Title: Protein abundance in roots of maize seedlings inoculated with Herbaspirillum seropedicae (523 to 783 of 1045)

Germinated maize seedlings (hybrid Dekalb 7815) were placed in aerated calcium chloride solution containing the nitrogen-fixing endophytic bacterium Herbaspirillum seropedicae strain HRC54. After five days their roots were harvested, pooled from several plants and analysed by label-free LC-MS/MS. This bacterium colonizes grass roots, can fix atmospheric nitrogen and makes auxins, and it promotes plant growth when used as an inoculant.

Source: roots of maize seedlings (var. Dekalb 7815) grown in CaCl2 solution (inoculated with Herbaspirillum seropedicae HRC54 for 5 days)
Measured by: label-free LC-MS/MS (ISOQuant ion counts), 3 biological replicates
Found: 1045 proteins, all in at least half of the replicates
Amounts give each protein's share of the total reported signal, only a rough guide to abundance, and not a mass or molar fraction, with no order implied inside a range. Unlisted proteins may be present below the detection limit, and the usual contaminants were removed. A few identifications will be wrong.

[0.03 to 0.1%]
Aminoaldehyde dehydrogenase 1b (AMADH1B)
Indole-3-acetaldehyde oxidase (AO2)
Cytochrome P450 CYP74A19 (aos2)
IN2-2 protein (IN2-2)
2-dehydro-3-deoxyphosphooctonate aldolase 2 (LOC100191165)
20 kDa chaperonin chloroplastic (LOC100191248)
Retrovirus-related Pol polyprotein LINE-1 (LOC100191334)
Heat shock 70 kDa protein, mitochondrial (LOC100191408)
Putative beta-D-xylosidase 7 (LOC100191418)
T-complex protein 1 subunit delta (LOC100191456)
Isocitrate dehydrogenase (LOC100191657)
Selenium-binding protein 3 (LOC100192654)
5'-methylthioadenosine/S-adenosylhomocysteine nucleosidase 2 (LOC100193148)
40S ribosomal protein S25-1 (LOC100193720)
Peroxidase (LOC100194034)
Shikimate O-hydroxycinnamoyltransferase (LOC100194386)
Eukaryotic translation initiation factor 3 subunit B (LOC100216593)
Ras-related protein RABB1a (LOC100217047)
Oxysterol-binding protein-related protein 3B (LOC100272570)
Phosphomannomutase (LOC100272867)
Malate dehydrogenase (LOC100272900)
Omega-hydroxypalmitate O-feruloyl transferase (LOC100273498)
Spliceosome RNA helicase BAT1 isoform 1 (LOC100273717)
4-coumarate--CoA ligase-like 5 (LOC100274307)
ADPATP carrier protein 1 mitochondrial (LOC100274442)
26S proteasome non-ATPase regulatory subunit 1 homolog (LOC100274443)
Uricase (LOC100274529)
Dirigent protein (LOC100274585)
Mitochondrial Rho GTPase (LOC100278140)
Thioredoxin superfamily protein (LOC100278440)
Sucrose synthase (LOC100278478)
Tyrosine aminotransferase (LOC100279205)
Aminomethyltransferase (LOC100279332)
Calcium-dependent lipid-binding (CaLB domain) family protein (LOC100279462)
3-oxoacyl-[acyl-carrier-protein] synthase (LOC100279917)
Carboxypeptidase (LOC100279978)
Glucose-6-phosphate 1-epimerase (LOC100280296)
Carboxypeptidase (LOC100280301)
GDP-mannose 3,5-epimerase 2 isoform 1 (LOC100280325)
Fasciclin-like arabinogalactan protein 2 (LOC100280729)
Eukaryotic translation initiation factor 3 subunit I (LOC100281110)
Asparaginyl-tRNA synthetase, cytoplasmic 3 (LOC100281485)
Glucose-6-phosphate isomerase (LOC100281592)
26S protease regulatory subunit S10B (LOC100282100)
2-hydroxy-3-oxopropionate reductase (LOC100282207)
Alpha/beta-Hydrolases superfamily protein (LOC100282241)
60S ribosomal protein L13 (LOC100282254)
GroES-like zinc-binding alcohol dehydrogenase family protein (LOC100282392)
Putative voltage-gated potassium channel subunit beta (LOC100282429)
40S ribosomal protein S17-4 (LOC100282953)
Glycosyltransferase (LOC100283088)
60S ribosomal protein L11 (LOC100283310)
40S ribosomal protein S9-2 (LOC100283332)
Prolyl carboxypeptidase like protein (LOC100283354)
Cysteine protease 1 (LOC100283826)
Carnitine racemase/ catalytic (LOC100284027)
Aldolase-type TIM barrel family protein (LOC100284080)
Stem 28 kDa glycoprotein (LOC100284565)
Phenylalanine ammonia-lyase (LOC100285115)
Heat shock 70 kDa protein (LOC100285374)
Cytokinin riboside 5'-monophosphate phosphoribohydrolase (LOC100285847)
Putative inactive receptor kinase (LOC100285980)
Proteasome subunit alpha type (LOC100285986)
60S ribosomal protein L18a (LOC100286074)
Zn-dependent exopeptidase superfamily protein (LOC100304311)
Serine/threonine-protein phosphatase (LOC100381284)
26S proteasome non-ATPase regulatory subunit 12 homolog B (LOC100382103)
UTP--glucose-1-phosphate uridylyltransferase (LOC100382295)
Actin-interacting protein 1-2 (LOC100382413)
Leukotriene A-4 hydrolase-like protein (LOC100382637)
Dihydrolipoyl dehydrogenase (LOC100383599)
Thiolase1 (LOC101202696)
Glycerophosphodiester phosphodiesterase GDPDL3 (LOC103627358)
Threonine synthase 1 chloroplastic (LOC103630689)
Putative carboxylesterase 15 (LOC103631970)
Pathogenesis-related protein 10 (LOC103634525)
Peroxidase (LOC103635254)
14-3-3-like protein GF14 nu (LOC103643291)
Exportin-2 (LOC103643902)
Aldehyde oxidase4 (LOC103644157)
Uncharacterized protein (LOC103654691)
Phenylalanine ammonia-lyase (LOC109943525)
Glutathione S-transferase 3 (LOC541990)
Mitogen-activated protein kinase (LOC542144)
Sulfite reductase1 (LOC542221)
Adenylosuccinate synthetase, chloroplastic (LOC542334)
S-(hydroxymethyl)glutathione dehydrogenase (LOC542459)
Glutathione transferase5 (LOC542734)
NADH dehydrogenase subunit 9 (nad9)
Nucleosome/chromatin assembly factor A104 (nfa104)
12-oxo-phytodienoic acid reductase (OPR4)
Proteasome subunit alpha type (PAD1)
Aquaporin PIP2-3 (PIP2-3)
Aquaporin PIP2-4 (PIP2-4)
Thiamine thiazole synthase 2, chloroplastic (THI1-2)
26S proteasome non-ATPase regulatory subunit 7 homolog A (ZEAMMB73_Zm00001d001966)
H(+)-ATPase 5 (ZEAMMB73_Zm00001d002006)
ABC transporter C family member 2 (ZEAMMB73_Zm00001d002275)
Adenosylmethionine aminotransferase1 (ZEAMMB73_Zm00001d002326)
26S proteasome non-ATPase regulatory subunit 6-like protein (ZEAMMB73_Zm00001d003257)
Calnexin homolog1 (ZEAMMB73_Zm00001d003857)
Glucose-6-phosphate isomerase (ZEAMMB73_Zm00001d005925)
Triose phosphate isomerase2 (ZEAMMB73_Zm00001d006221)
ATP synthase3 (ZEAMMB73_Zm00001d006439)
26S proteasome regulatory subunit 4 homolog A (ZEAMMB73_Zm00001d007215)
Enoyl-CoA hydratase1 (ZEAMMB73_Zm00001d009182)
Importin subunit alpha (ZEAMMB73_Zm00001d009850)
UDP-glucuronic acid decarboxylase 4 (ZEAMMB73_Zm00001d009908)
Ras-related protein RABE1c (ZEAMMB73_Zm00001d010538)
40S ribosomal protein S26 (ZEAMMB73_Zm00001d010614)
UDP-D-apiose/UDP-D-xylose synthase 2 (ZEAMMB73_Zm00001d011792)
Guanosine nucleotide diphosphate dissociation inhibitor (ZEAMMB73_Zm00001d011867)
60S ribosomal protein L5-1 homolog b (ZEAMMB73_Zm00001d012161)
Putative patellin family protein (ZEAMMB73_Zm00001d012254)
Uncharacterized protein (ZEAMMB73_Zm00001d013777)
3-ketoacyl-CoA thiolase 2 peroxisomal (ZEAMMB73_Zm00001d014093)
26S proteasome non-ATPase regulatory subunit 13 homolog A (ZEAMMB73_Zm00001d014436)
26S protease regulatory subunit 6B-like protein (ZEAMMB73_Zm00001d015886)
3-hydroxyacyl-CoA dehydrogenase (ZEAMMB73_Zm00001d015992)
Dihydrolipoamide acetyltransferase component of pyruvate dehydrogenase complex (ZEAMMB73_Zm00001d016365)
Coatomer subunit beta' (ZEAMMB73_Zm00001d016402)
RAN GTPase-activating protein 2 (ZEAMMB73_Zm00001d017239)
Chitinase 1 (ZEAMMB73_Zm00001d017639)
NADH dehydrogenase [ubiquinone] 1 alpha subcomplex subunit 9 mitochondrial (ZEAMMB73_Zm00001d018479)
Homoserine kinase (ZEAMMB73_Zm00001d018555)
Dirigent protein (ZEAMMB73_Zm00001d018629)
14-3-3-like protein GF14 nu (ZEAMMB73_Zm00001d018856)
Enoyl-[acyl-carrier-protein] reductase (ZEAMMB73_Zm00001d019926)
Malic enzyme (ZEAMMB73_Zm00001d021546)
Glycine-rich protein2 (ZEAMMB73_Zm00001d023734)
Beta-glucosidase3 (ZEAMMB73_Zm00001d024000)
Argininosuccinate synthase chloroplastic (ZEAMMB73_Zm00001d024048)
V-type proton ATPase subunit D (ZEAMMB73_Zm00001d024242)
Obg-like ATPase 1 (ZEAMMB73_Zm00001d024274)
Peroxidase (ZEAMMB73_Zm00001d025402)
General regulatory factor2 (ZEAMMB73_Zm00001d025617)
Beta-galactosidase (ZEAMMB73_Zm00001d028474)
Chitinase 1 (ZEAMMB73_Zm00001d032947)
60S ribosomal protein L10-3 (ZEAMMB73_Zm00001d033128)
Succinate dehydrogenase12 (ZEAMMB73_Zm00001d033554)
Proteasome subunit beta type (ZEAMMB73_Zm00001d033596)
Microsomal glutathione S-transferase 3 (ZEAMMB73_Zm00001d033707)
Coatomer subunit alpha-1 (ZEAMMB73_Zm00001d033734)
Tubulin beta chain (ZEAMMB73_Zm00001d034022)
Insect resistance2 (ZEAMMB73_Zm00001d036541)
Phosphoribosylformylglycinamidine cyclo-ligase (ZEAMMB73_Zm00001d037770)
UDP-glucuronic acid decarboxylase 4 (ZEAMMB73_Zm00001d037934)
ARM repeat superfamily protein (ZEAMMB73_Zm00001d038021)
Phosphoglycerate kinase (ZEAMMB73_Zm00001d038579)
Cell number regulator 8 (ZEAMMB73_Zm00001d039777)
T-complex protein 1 subunit beta (ZEAMMB73_Zm00001d040257)
Transcription factor Pur-alpha 1 (ZEAMMB73_Zm00001d040314)
Retrovirus-related Pol polyprotein LINE-1 (ZEAMMB73_Zm00001d040503)
Translocon-associated protein beta (TRAPB) family protein (ZEAMMB73_Zm00001d041569)
Jasmonate-induced protein (ZEAMMB73_Zm00001d041663)
SNF1-related protein kinase regulatory subunit gamma-1-like (ZEAMMB73_Zm00001d044315)
Serine/threonine-protein phosphatase 2A 65 kDa regulatory subunit A beta isoform (ZEAMMB73_Zm00001d045482)
Acyl-coenzyme A oxidase (ZEAMMB73_Zm00001d045606)
Restorer of fertility2 (ZEAMMB73_Zm00001d045706)
NADH dehydrogenase subunit 7 (ZEAMMB73_Zm00001d046260)
Proteasome subunit beta type (ZEAMMB73_Zm00001d046600)
Tubulin alpha chain (ZEAMMB73_Zm00001d048065)
Peptidase beta subunit (ZEAMMB73_Zm00001d048102)
ATP-citrate synthase alpha chain protein 3 (ZEAMMB73_Zm00001d048627)
Sec23/Sec24 protein transport family protein (ZEAMMB73_Zm00001d049155)
External alternative NAD(P)H-ubiquinone oxidoreductase B4 mitochondrial (ZEAMMB73_Zm00001d049597)
TUDOR-SN protein 1 (ZEAMMB73_Zm00001d050606)
60S ribosomal protein L6 (ZEAMMB73_Zm00001d050921)
Isocitrate dehydrogenase (ZEAMMB73_Zm00001d050967)
Aluminum induced protein with YGL and LRDR motifs (ZEAMMB73_Zm00001d052493)
Glyceraldehyde-3-phosphate dehydrogenase GAPCP1 chloroplastic (ZEAMMB73_Zm00001d053798)
26S proteasome non-ATPase regulatory subunit 2 homolog (ZEAMMB73_Zm00001d053881)
60S ribosomal protein L9-1 (ZEAMMB73_Zm00001d054084)

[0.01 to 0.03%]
Anamorsin homolog (B6TB21)
Chalcone--flavanone isomerase (CHI)
Acyl-coenzyme A oxidase (LOC100191469)
Soluble epoxide hydrolase (LOC100192768)
Glutamate dehydrogenase (LOC100193614)
Elongation factor Tu (LOC100194026)
Cytochrome c1 1 heme protein mitochondrial (LOC100194151)
Aldose 1-epimerase (LOC100217298)
26S protease regulatory subunit 8 homolog B (LOC100273032)
Putative sarcosine oxidase (LOC100273204)
Putative carboxylesterase 8 (LOC100273650)
Aspartate aminotransferase (LOC100276369)
Glutamate-oxaloacetate transaminase4 (LOC100276531)
Spermine synthase (LOC100279222)
Flavoprotein wrbA (LOC100279567)
NADPH--cytochrome P450 reductase (LOC100279923)
NADH dehydrogenase [ubiquinone] iron-sulfur protein 1 mitochondrial (LOC100280404)
Ribose-phosphate pyrophosphokinase 4 (LOC100280644)
Pathogenesis-related protein 10 (LOC100280981)
PTI1-like tyrosine-protein kinase 3 (LOC100281346)
Carboxypeptidase (LOC100281514)
Phenylalanine ammonia-lyase (LOC100281532)
Purple acid phosphatase (LOC100281588)
Putative acetyl-CoA acetyltransferase cytosolic 2 (LOC100282283)
Dolichyl-diphosphooligosaccharide--protein glycosyltransferase subunit 1 (LOC100282884)
Acetylornithine deacetylase (LOC100283456)
Glycolipid transfer protein 1 (LOC100283524)
Hsp20/alpha crystallin family protein (LOC100283821)
Thioredoxin reductase (LOC100284045)
Pectin lyase-like superfamily protein (LOC100284797)
Phosphatase DCR2 (LOC100284811)
Activator of 90 kDa heat shock protein ATPase (LOC100285670)
3-isopropylmalate dehydratase small subunit 2 (LOC100286245)
T-complex protein 1 subunit delta (LOC100381530)
Nucleoside diphosphate kinase (LOC100381602)
Monocopper oxidase-like protein SKU5 (LOC100383470)
Adenylate kinase 4 (LOC100384174)
Double Clp-N motif-containing P-loop nucleoside triphosphate hydrolase superfamily protein (LOC100502219)
Alanine--glyoxylate aminotransferase 2 homolog 1 mitochondrial (LOC103631778)
Alpha-L-arabinofuranosidase 1 (LOC103634588)
5-pentadecatrienyl resorcinol O-methyltransferase (LOC103639000)
Aminopeptidase (LOC103643317)
Putative leucyl-tRNA synthetase (LOC103647355)
Alba DNA/RNA-binding protein (LOC103649688)
Importin subunit alpha (LOC103649953)
Phosphotransferase (LOC542510)
Cytochrome b-c1 complex subunit Rieske, mitochondrial (LOC542550)
Phosphoenolpyruvate carboxylase 2 (PEP4)
Ras-related protein Rab-2-A (RAB2A)
Polyketide synthesis homolog1 (ZEAMMB73_Zm00001d002246)
Heat shock 70 kDa protein 9 mitochondrial (ZEAMMB73_Zm00001d006036)
Valine--tRNA ligase mitochondrial 1 (ZEAMMB73_Zm00001d006296)
Coatomer subunit beta (ZEAMMB73_Zm00001d008218)
26S proteasome non-ATPase regulatory subunit 14-like protein (ZEAMMB73_Zm00001d008284)
DUF4378 domain protein (ZEAMMB73_Zm00001d008993)
Heat shock 70 kDa protein 14 (ZEAMMB73_Zm00001d009948)
Bifunctional protein FolD 2 (ZEAMMB73_Zm00001d010867)
Protein MEMO1 (ZEAMMB73_Zm00001d011850)
Outer envelope pore protein 24A chloroplastic (ZEAMMB73_Zm00001d012820)
GDSL esterase/lipase (ZEAMMB73_Zm00001d014817)
26S proteasome non-ATPase regulatory subunit 2 homolog (ZEAMMB73_Zm00001d015259)
Formaldehyde dehydrogenase homolog1 (ZEAMMB73_Zm00001d018468)
Translation elongation factor EF1A/initiation factor IF2gamma family protein (ZEAMMB73_Zm00001d025100)
3-oxoacyl-synthase III, mRNA (ZEAMMB73_Zm00001d026429)
ABC transporter G family member 5 (ZEAMMB73_Zm00001d026706)
Plasma membrane ATPase (ZEAMMB73_Zm00001d027490)
Proteasome subunit alpha type (ZEAMMB73_Zm00001d027688)
Ras-related protein Rab-6A (ZEAMMB73_Zm00001d028012)
ATP synthase subunit gamma (ZEAMMB73_Zm00001d028207)
V-type proton ATPase subunit a (ZEAMMB73_Zm00001d028436)
Uncharacterized protein (ZEAMMB73_Zm00001d030698)
Copper transport protein ATX1 (ZEAMMB73_Zm00001d031132)
26S proteasome non-ATPase regulatory subunit 3 homolog A (ZEAMMB73_Zm00001d032010)
Protein STRICTOSIDINE SYNTHASE-LIKE 3 (ZEAMMB73_Zm00001d034032)
ATP-dependent 6-phosphofructokinase 3 (ZEAMMB73_Zm00001d038775)
ATP-citrate synthase beta chain protein 2 (ZEAMMB73_Zm00001d040603)
Alpha-galactosidase (ZEAMMB73_Zm00001d041861)
Beta-galactosidase (ZEAMMB73_Zm00001d041880)
Dolichyl-diphosphooligosaccharide--protein glycosyltransferase subunit 2 (ZEAMMB73_Zm00001d042398)
Aldose reductase (ZEAMMB73_Zm00001d042869)
Heterogeneous nuclear ribonucleoprotein A3-like protein 2 (ZEAMMB73_Zm00001d044469)
V-type proton ATPase subunit C (ZEAMMB73_Zm00001d044665)
Putative cinnamyl alcohol dehydrogenase 1 (ZEAMMB73_Zm00001d045043)
Superoxide dismutase (ZEAMMB73_Zm00001d047479)
WD40, G-beta domain containing family protein, family (ZEAMMB73_Zm00001d051678)
Acetyltransferase component of pyruvate dehydrogenase complex (ZEAMMB73_Zm00001d053580)
Ubiquitin family protein (ZEAMMB73_Zm00001d053658)
Tyrosine-sulfated glycopeptide receptor 1 (ZEAMMB73_Zm00001d053865)